== Homo sapiens SBDS (Ribosome maturation protein SBDS) [Q9Y3A5] (entries 1 to 257 of 1029) ==

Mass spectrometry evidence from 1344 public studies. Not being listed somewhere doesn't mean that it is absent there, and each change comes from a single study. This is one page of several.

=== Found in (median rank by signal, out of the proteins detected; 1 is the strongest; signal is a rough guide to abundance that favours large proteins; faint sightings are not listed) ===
tumor pericytes  no. 180 of 5600 (1 study)
KM12SM cells  no. 270 of 6700 (1 study)
KM12C cells  no. 280 of 6800 (1 study)
MCF7 and T47D cells  no. 320 of 7400 (1 study)
H460 cells  no. 300 of 6500 (1 study)
Burkitt lymphoma tumor  no. 280 of 4900 (1 study)
synovial membrane  no. 370 of 7000 (1 study)
SW1990 cells  no. 390 of 7000 (1 study)
perirhinal cortex  no. 330 of 4900 (1 study)
mesangial cells  no. 410 of 6800 (1 study)
aortic smooth muscle cells  no. 360 of 5300 (1 study)
MFM223 and MDA-MB-231 cells  no. 430 of 6900 (1 study)
293T cells (Homo sapiens with Severe acute respiratory syndrome coronavirus 2)  no. 460 of 7600 (1 study)
LM2 cells  no. 460 of 7400 (1 study)
WI-38 cells  no. 280 of 2500 (1 study)
iPSC-derived astrocytes (Homo sapiens with JC polyomavirus)  no. 490 of 7600 (1 study)
HK-2 cells (Homo sapiens with Severe acute respiratory syndrome coronavirus 2)  no. 390 of 4300 (1 study)
KM12 cells  no. 450 of 5500 (2 studies, 360 to 550)
nasal mucosa  no. 390 of 4000 (1 study)
AC16 cells (Homo sapiens with Severe acute respiratory syndrome coronavirus 2)  no. 420 of 4400 (1 study)
imBMEP-A cells  no. 380 of 3500 (1 study)
OKF6/TERT1 cells  no. 410 of 4100 (1 study)
SiHa cells (Homo sapiens with Human papillomavirus type 16)  no. 410 of 3900 (1 study)
Flp-In 293 cells  no. 580 of 7700 (1 study)
GSC456 glioblastoma stem cells  no. 560 of 7000 (1 study)
gingival fibroblasts (Homo sapiens with Human alphaherpesvirus 1)  no. 480 of 5200 (1 study)
BxPC-3 cells  no. 390 of 3300 (3 studies, 390 to 680)
HFFF2 cells  no. 560 of 6700 (1 study)
OECM-1 cells  no. 560 of 6700 (1 study)
SaOS-2 cells  no. 580 of 7000 (1 study)
anterior lens capsule  no. 520 of 5500 (1 study)
Huh7 cells (Homo sapiens with Severe acute respiratory syndrome coronavirus 2)  no. 540 of 5900 (2 studies, 530 to 550)
HaCaT cells (Homo sapiens with Human alphaherpesvirus 1)  no. 540 of 5800 (1 study)
BLM cells  no. 640 of 7700 (1 study)
kidney tubular epithelial cells  no. 720 of 9200 (1 study)
H1792 cells  no. 410 of 2900 (1 study)
SK-N-SH cells (Homo sapiens with Severe acute respiratory syndrome coronavirus 2)  no. 520 of 4600 (1 study)
placenta barrier model  no. 640 of 7000 (1 study)
low-grade serous ovarian carcinoma cell lines  no. 570 of 5500 (1 study)
PANC-1 and stellate cell co-culture  no. 370 of 2200 (1 study)
KM12L4a cells  no. 600 of 5600 (1 study)
CHME3 cells  no. 490 of 3800 (1 study)
LPS141 cells  no. 660 of 6600 (1 study)
NCI-H1568 cells  no. 680 of 7200 (1 study)
SW480 and SW620 cells  no. 500 of 3700 (1 study)
WM239A cells  no. 700 of 7200 (1 study)
HEK293T cells (Homo sapiens with Severe acute respiratory syndrome coronavirus 2)  no. 600 of 5200 (1 study)
dental pulp stem cells  no. 550 of 4400 (1 study)
Caco-2 cells (Homo sapiens with Severe acute respiratory syndrome coronavirus 2)  no. 600 of 5100 (4 studies, 460 to 1000)
143B cells  no. 570 of 4500 (1 study)
KMS-34 cells  no. 590 of 4700 (1 study)
TIG-3 cells  no. 700 of 6700 (1 study)
HCT-15 cells  no. 640 of 5400 (1 study)
pericytes  no. 700 of 6500 (1 study)
NCI-H1975 cells  no. 650 of 5500 (2 studies)
KCNR cells  no. 820 of 8700 (1 study)
SGBS preadipocytes  no. 450 of 2600 (1 study)
gastric tumor stroma  no. 350 of 1500 (1 study)
RD cells (Homo sapiens with Enterovirus A71)  no. 460 of 2600 (1 study)
293T cells  no. 660 of 5400 (2 studies, 470 to 840)
foreskin fibroblasts  no. 500 of 3000 (3 studies, 260 to 1200)
fibroblasts (Homo sapiens with human cytomegalovirus)  no. 740 of 6600 (1 study)
myoblasts (Homo sapiens with Zika virus)  no. 520 of 3300 (1 study)
skin organoid epidermis  no. 770 of 7100 (1 study)
melanoma  no. 790 of 7300 (3 studies, 560 to 1000)
AGS cells  no. 670 of 5300 (3 studies, 590 to 1200)
Huh7 cells (Homo sapiens with SARS coronavirus)  no. 740 of 6500 (1 study)
limbal epithelial stem cells  no. 600 of 4100 (1 study)
iPSC-derived dopaminergic neurons  no. 870 of 8800 (1 study)
OCI-Ly1 cells  no. 830 of 7900 (1 study)
NCI-H292 cells  no. 730 of 6000 (1 study)
VL-17A cells  no. 740 of 6100 (1 study)
LM3 cells  no. 690 of 5300 (1 study)
IMR-90 cells  no. 820 of 7500 (1 study)
breast  no. 730 of 5900 (3 studies, 710 to 1600)
MAST109 cells  no. 890 of 8700 (1 study)
HFFF-TERT fibroblasts (Homo sapiens with human cytomegalovirus)  no. 730 of 5800 (1 study)
ES-2 cells  no. 670 of 4800 (1 study)
luminal progenitor cells  no. 740 of 5800 (1 study)
HFFF2 cells (Homo sapiens with Human betaherpesvirus 5)  no. 800 of 6800 (1 study)
Merkel cell carcinoma xenograft tumor (Homo sapiens with Mus musculus)  no. 1000 of 11000 (1 study)
cancer-associated fibroblasts  no. 790 of 6700 (2 studies, 570 to 1000)
SK-MEL-147 cells  no. 860 of 8000 (1 study)
EA.hy926 cells  no. 860 of 7900 (2 studies, 740 to 980)
triple-negative breast cancer cells  no. 460 of 2300 (1 study)
BEAS-2B cells  no. 490 of 2500 (3 studies, 480 to 1100)
U1 cells (Homo sapiens with Human immunodeficiency virus 1)  no. 780 of 6400 (1 study)
differentiated neural progenitor cells  no. 750 of 5900 (1 study)
HLE-B3 cells  no. 670 of 4600 (1 study)
BT-20 cells  no. 760 of 6000 (2 studies, 520 to 1000)
colorectal cancer organoids  no. 670 of 4600 (4 studies, 510 to 1100)
mesenchymal stem cells  no. 790 of 6300 (3 studies, 730 to 1000)
OE19 cells  no. 570 of 3200 (1 study)
PNT1A cells  no. 740 of 5300 (1 study)
KURAMOCHI cells  no. 720 of 5100 (1 study)
K562 cells  no. 780 of 5900 (23 studies, middle half 560 to 1100)
aortic endothelial cells  no. 800 of 6100 (2 studies, 610 to 980)
AsPC-1 cells  no. 640 of 4000 (3 studies, 630 to 750)
cardiac endothelial cells  no. 940 of 8400 (1 study)
myoblasts  no. 530 of 2700 (2 studies, 520 to 540)
brain endothelial cells  no. 950 of 8500 (1 study)
osteoblasts  no. 870 of 7100 (1 study)
blood outgrowth endothelial cells  no. 940 of 8300 (1 study)
HCA2 fibroblasts  no. 460 of 2000 (1 study)
QBI-293 cells  no. 860 of 7000 (1 study)
DAOY cells  no. 800 of 5900 (2 studies, 740 to 860)
Ewing sarcoma cells  no. 890 of 7300 (1 study)
SUM159PT cells  no. 780 of 5600 (5 studies, 690 to 1300)
mammary epithelial and breast cancer cell lines  no. 680 of 4300 (1 study)
SNU-C5 cells (Homo sapiens with Escherichia coli)  no. 1000 of 9100 (1 study)
RKO cells  no. 760 of 5200 (9 studies, middle half 410 to 1000)
bone marrow stromal stem cells  no. 640 of 3700 (1 study)
SK-BR-3 cells  no. 790 of 5600 (3 studies, 440 to 1700)
RPMI-8226 cells  no. 830 of 6200 (2 studies, 500 to 1200)
cartilage chondrocytes  no. 590 of 3100 (1 study)
Flp-In T-REx 293 cells  no. 970 of 8300 (1 study)
iPSC-derived neuronal cells  no. 930 of 7600 (1 study)
ovarian clear cell carcinoma cells  no. 840 of 6100 (1 study)
gastric cancer cell lines  no. 930 of 7500 (1 study)
cultured breast cell line  no. 890 of 6900 (1 study)
HFFF-TERT fibroblasts  no. 890 of 6900 (2 studies, 610 to 1200)
fibroblasts (Homo sapiens with Murine respirovirus)  no. 920 of 7300 (1 study)
cancer cell lines  no. 900 of 6900 (2 studies, 730 to 1100)
pancreatic cancer cells  no. 920 of 7000 (2 studies, 760 to 1100)
ABC-1 cells  no. 630 of 3300 (1 study)
Caco-2 cells  no. 770 of 4900 (6 studies, 440 to 1600)
SW1463 cells  no. 1000 of 8600 (1 study)
midbrain organoids  no. 870 of 6300 (1 study)
hTERT RPE-1 cells  no. 930 of 7100 (3 studies, 790 to 1100)
thoracic aorta  no. 910 of 6800 (1 study)
SCC13 cells  no. 730 of 4400 (1 study)
interventricular septum  no. 810 of 5400 (1 study)
HFFF-TERT fibroblasts (Homo sapiens with Vaccinia virus)  no. 920 of 6900 (2 studies, 640 to 1200)
A431 cells  no. 870 of 6200 (4 studies, 650 to 2300)
SNU-C5 cells  no. 990 of 8000 (1 study)
skin fibroblasts  no. 710 of 4100 (9 studies, middle half 540 to 900)
colon goblet cells  no. 910 of 6800 (1 study)
lung endothelial cells  no. 1000 of 8500 (1 study)
MD55A3 cells  no. 970 of 7700 (1 study)
GAMG cells  no. 930 of 7000 (2 studies, 860 to 990)
lymphoma cell lines  no. 1100 of 9100 (1 study)
RMG-1 cells  no. 560 of 2500 (1 study)
HT-1080 cells  no. 790 of 5000 (5 studies, 620 to 1100)
kidney endothelial cells  no. 1000 of 8500 (1 study)
PC-3 cells  no. 890 of 6400 (9 studies, middle half 840 to 1200)
LGG275 astrocytoma cells  no. 820 of 5300 (1 study)
left atrium  no. 820 of 5300 (1 study)
Hs 578T cells  no. 840 of 5600 (2 studies, 700 to 980)
ARPE-19 cells  no. 910 of 6600 (2 studies, 850 to 970)
blood platelets  no. 640 of 3200 (3 studies, 490 to 690)
H1299 cells  no. 960 of 7300 (3 studies, 430 to 1200)
MDA-MB-231-LM2 cells  no. 850 of 5600 (1 study)
cervical squamous cell carcinoma cells  no. 900 of 6300 (1 study)
A-498 cells  no. 830 of 5300 (2 studies, 820 to 850)
liver endothelial cells  no. 1000 of 8400 (1 study)
brainstem  no. 720 of 4000 (1 study)
SNU-423 cells  no. 930 of 6600 (1 study)
A549-hACE2 cells  no. 940 of 6700 (1 study)
LS180 cells  no. 1200 of 11000 (1 study)
neuroepithelial stem cells  no. 650 of 3200 (1 study)
HPNE cells  no. 810 of 4900 (1 study)
OV81.2 cells  no. 980 of 7200 (1 study)
bone marrow mesenchymal stem cells  no. 730 of 4000 (3 studies, 700 to 1000)
A549-hACE2 cells (Homo sapiens with Severe acute respiratory syndrome coronavirus 2)  no. 950 of 6700 (1 study)
uterine fluid  no. 570 of 2400 (1 study)
fibroblasts  no. 890 of 5700 (6 studies, 680 to 1700)
pericytes (Homo sapiens with Human immunodeficiency virus 1 with Severe acute respiratory syndrome coronavirus 2)  no. 950 of 6500 (1 study)
HPAF-II cells  no. 730 of 3800 (2 studies, 680 to 780)
SW480 cells  no. 950 of 6500 (9 studies, middle half 730 to 1200)
epidermis of skin equivalent  no. 710 of 3700 (1 study)
Ishikawa cells  no. 870 of 5400 (2 studies, 810 to 920)
bone marrow stromal cells  no. 630 of 2800 (2 studies, 440 to 820)
right atrium  no. 860 of 5200 (2 studies, 730 to 980)
DU145 cells  no. 930 of 6200 (2 studies, 880 to 980)
trophectoderm-like cells  no. 1100 of 8600 (1 study)
Hs68 cells  no. 400 of 1200 (1 study)
Huh7 cells (Homo sapiens with MERS coronavirus)  no. 990 of 6900 (1 study)
HUVEC-CS cells  no. 920 of 5900 (1 study)
BJ-5ta cells  no. 970 of 6400 (1 study)
endothelial colony forming cells  no. 1100 of 8300 (1 study)
A375 cells  no. 920 of 5800 (15 studies, middle half 740 to 1000)
osteosarcoma cells  no. 1000 of 7100 (1 study)
femoral artery  no. 740 of 3600 (1 study)
OE33 cells  no. 830 of 4600 (2 studies, 710 to 940)
CaOV3 cells  no. 870 of 5000 (1 study)
MDA-MB-231 cells  no. 810 of 4300 (38 studies, middle half 720 to 1100)
HEK293 cells  no. 950 of 5900 (49 studies, middle half 720 to 1300)
A2780 cells  no. 960 of 6100 (4 studies, 300 to 1400)
HUVEC  no. 980 of 6300 (6 studies, 620 to 2200)
blood serum  no. 450 of 1300 (1 study)
NCI-H2030 cells  no. 940 of 5600 (2 studies, 890 to 980)
HAP1 cells  no. 1000 of 7000 (12 studies, middle half 790 to 1400)
1BR3-hTERT cells  no. 1100 of 7400 (1 study)
T47D cells  no. 820 of 4300 (8 studies, middle half 750 to 940)
WPMY-1 cells  no. 700 of 3100 (1 study)
LX-2 cells  no. 1100 of 7300 (2 studies, 710 to 1400)
glioma stem cells  no. 1100 of 7000 (3 studies, 760 to 1400)
bronchial epithelial cells (Homo sapiens with Severe acute respiratory syndrome-related coronavirus)  no. 930 of 5400 (1 study)
blastocyst  no. 960 of 5800 (1 study)
U251 cells  no. 930 of 5400 (3 studies, 850 to 1500)
CD4+CCR6+ T cells  no. 900 of 5000 (1 study)
double-positive cells  no. 960 of 5800 (1 study)
cardiac fibroblasts  no. 720 of 3200 (2 studies, 490 to 960)
dermal lymphatic endothelial cells  no. 870 of 4600 (1 study)
Mast97 cells  no. 1200 of 8700 (1 study)
RERF-LC-KJ cells  no. 730 of 3300 (1 study)
pericytes (Homo sapiens with Severe acute respiratory syndrome coronavirus 2)  no. 1000 of 6500 (1 study)
dentate gyrus  no. 900 of 4900 (1 study)
OMM2.5 cells  no. 750 of 3400 (1 study)
patient-derived glioblastoma cells  no. 830 of 4100 (1 study)
SW620 cells  no. 920 of 5000 (6 studies, 410 to 1300)
AC16 cells  no. 1000 of 6500 (2 studies, 950 to 1100)
1321N1 cells  no. 1400 of 11000 (1 study)
rectal cancer  no. 830 of 4000 (1 study)
HEK293T cells  no. 950 of 5300 (46 studies, middle half 680 to 1200)
HBEC3-KT cells  no. 890 of 4600 (1 study)
medulloblastoma tumor  no. 1200 of 8300 (1 study)
OVSAHO cells  no. 920 of 5000 (1 study)
Calu-3 cells (Homo sapiens with Severe acute respiratory syndrome coronavirus 2)  no. 1100 of 7400 (4 studies, 760 to 1600)
bone marrow plasma cells  no. 920 of 4900 (2 studies, 540 to 1300)
MKN cells  no. 620 of 2200 (1 study)
HFF-1 cells  no. 900 of 4700 (4 studies, 440 to 1000)
A549 cells (Homo sapiens with Influenza B virus)  no. 960 of 5300 (1 study)
brain microvascular endothelial cells  no. 920 of 4900 (5 studies, 740 to 2000)
HMEC-1 cells  no. 770 of 3300 (1 study)
N/TERT keratinocytes  no. 910 of 4700 (1 study)
SK-MEL-239 cells  no. 910 of 4700 (1 study)
SCaBER cells  no. 980 of 5400 (1 study)
U2OS cells  no. 960 of 5200 (18 studies, middle half 850 to 1200)
esophagus  no. 910 of 4600 (4 studies, 580 to 1400)
Panc-1 cells  no. 1000 of 5600 (8 studies, middle half 840 to 1100)
endothelial cells  no. 880 of 4300 (1 study)
Hs 766T cells  no. 660 of 2400 (2 studies, 580 to 740)
3D bone model  no. 780 of 3300 (1 study)
glioblastoma tumor  no. 760 of 3100 (1 study)
dermal fibroblasts  no. 990 of 5300 (10 studies, middle half 590 to 1400)
RD cells  no. 1200 of 7700 (2 studies, 1000 to 1300)
ventricular zone  no. 690 of 2600 (1 study)
MRC-5 cells (Homo sapiens with Simian adenovirus Y25 with Severe acute respiratory syndrome coronavirus 2)  no. 1000 of 5900 (1 study)
MEL202 R625G-DEG cells  no. 1200 of 7900 (1 study)
infrarenal aorta  no. 660 of 2300 (1 study)
differentiated neurons  no. 780 of 3200 (1 study)
bronchial epithelial cells (Homo sapiens with Severe acute respiratory syndrome coronavirus 2)  no. 1000 of 5400 (1 study)
TT cells  no. 1200 of 8100 (1 study)
IGROV1 cells  no. 990 of 5200 (1 study)
786-O cells  no. 640 of 2200 (1 study)
urothelial cells (Homo sapiens with BK polyomavirus)  no. 1200 of 7500 (1 study)
SCC61 cells  no. 800 of 3300 (1 study)
telencephalic organoids  no. 1100 of 5900 (1 study)
H4 neuroglioma cells  no. 820 of 3500 (1 study)
RC-K8 cells  no. 1200 of 7800 (1 study)
lung adenocarcinoma cells  no. 1100 of 5600 (3 studies, 330 to 1300)
bronchial epithelial cells  no. 850 of 3700 (3 studies, 640 to 930)
92-1 cells  no. 760 of 2900 (1 study)
colon submucosa/wall  no. 770 of 3000 (1 study)
neurons  no. 1100 of 5800 (1 study)
olfactory neuroepithelial cells  no. 760 of 2900 (1 study)